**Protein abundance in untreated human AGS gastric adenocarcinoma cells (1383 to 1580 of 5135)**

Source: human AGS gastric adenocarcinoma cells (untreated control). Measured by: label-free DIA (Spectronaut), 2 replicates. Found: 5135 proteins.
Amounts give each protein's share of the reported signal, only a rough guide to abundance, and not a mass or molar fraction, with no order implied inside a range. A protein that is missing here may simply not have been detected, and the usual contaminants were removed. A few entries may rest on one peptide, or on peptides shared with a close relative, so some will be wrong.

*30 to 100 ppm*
* ABHD11
* ABHD14B
* ACO2
* ACOX1
* ACTL6A
* AGA
* AIFM1
* AIMP2
* AK4
* ALDH18A1
* ALDH3A1
* ALG5
* ANP32E
* AP3D1
* AP3M1
* APOBEC3C
* ARHGAP1
* ARPC5L
* ATAD1
* ATG3
* ATL3
* ATP5PB
* ATP5PF
* ATP6V1B2
* ATXN10
* B4GALT1
* BCAP31
* BID
* BST2
* CBR1
* CC2D1A
* CCZ1B/CCZ1
* CDK11B
* CEACAM5
* CHMP4B
* CIAPIN1
* CISD2
* CLTB
* CMPK1
* COX5A
* CSTF2
* CTNNBL1
* CUL4A
* CYB5B
* DAZAP1
* DBI
* DDX19A
* DDX23
* DDX42
* DDX54
* DHCR24
* DNAJB11
* DNAJC7
* DPY30
* EIF2B2
* F11R
* FAM98B
* FASTKD2
* FERMT1
* FIS1
* FTSJ3
* GAK
* GALNT7
* GCDH
* GFM1
* GGCT
* GLS
* GLUL
* GOPC
* GPRC5A
* HDGFL2
* HEATR1
* HK1
* HMGN2
* HP1BP3
* HSPB8
* HSPBP1
* ILK
* ISOC1
* KANK2
* KRR1
* LEMD2
* LNPEP
* MAGT1
* MAOA
* MAVS
* MBNL1
* MCM2
* MCM4
* MCM5
* MCM7
* METAP1
* MICALL1
* MOB4
* MOGS
* MRPL17
* MRPL19
* MRPL23
* MRPL37
* MT-ATP6
* MTHFS
* MYCBP
* NAE1
* NCBP1
* NDUFA6
* NDUFC2
* NDUFS2
* NDUFS3
* NIT1
* NOC2L
* NT5C2
* NUP88
* OXA1L
* PACSIN2
* PALLD
* PARP4
* PDXDC1
* PFDN1
* PGP
* PHF5A
* PITPNB
* PLS1
* PNN
* PNPT1
* POLD1
* POLR1C
* PPIH
* PPM1G
* PPP1R7
* PPP3CA
* PPP6C
* PRPF31
* PRPF6
* PVR
* PYM1
* RAB3GAP2
* RABGGTA
* RABIF
* RANBP3
* RBBP4
* RBBP7
* RBM17
* RHEB
* RP2
* RRAS
* SART1
* SEC23A
* SEC61B
* SF1
* SF3B6
* SHTN1
* SLC12A4
* SLC1A5
* SLC25A1
* SLC25A12
* SLC25A13
* SLC25A25
* SLC44A2
* SMARCC1
* SMNDC1
* SMS
* SNAP23
* SNRNP40
* SNRPA1
* SNW1
* SNX1
* SNX6
* SRC
* STXBP3
* SUCLG1
* SUMO2
* SURF4
* SYPL1
* TACSTD2
* TAP1
* TBCB
* TCERG1
* TCOF1
* TESC
* TIA1
* TIPRL
* TJP1
* TMA7
* TMED5
* TMEM109
* TMEM33
* TTN
* U2SURP
* UBAP2L
* UBE2L3
* UMPS
* UTP4
* UTRN
* VAPB
* VARS1
* WDR12
* XPO7
* ZC3H15